Proteome of PA200 (PSME4) knockout versus wild-type human A549 lung cancer cells

PA200, encoded by PSME4, is a proteasome activator that caps the 20S core particle, opens its gate and enhances peptide hydrolysis; it can bind both the standard proteasome and the immunoproteasome. PSME4 was disrupted with CRISPR-Cas9 in A549 human non-small cell lung cancer cells, and whole-cell lysates of knockout and wild-type cells were compared by label-free mass spectrometry.

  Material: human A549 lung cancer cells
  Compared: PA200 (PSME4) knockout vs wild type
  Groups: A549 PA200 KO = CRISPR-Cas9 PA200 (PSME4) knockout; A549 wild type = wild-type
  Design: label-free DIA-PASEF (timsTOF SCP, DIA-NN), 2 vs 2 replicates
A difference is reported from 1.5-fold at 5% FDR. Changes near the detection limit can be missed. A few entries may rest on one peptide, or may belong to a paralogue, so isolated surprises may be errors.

Of 5112 proteins tested, none was higher and 1 lower in “A549 PA200 KO” than in “A549 wild type”.

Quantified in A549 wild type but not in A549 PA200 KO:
Proteasome activator complex subunit 4 (PSME4): 2/2 replicates.

PA200 itself was detected in wild-type cells and not detected in the knockout, confirming the gene disruption. Smaller shifts in immunoproteasome subunits, if present, would need more replicates or targeted methods to resolve.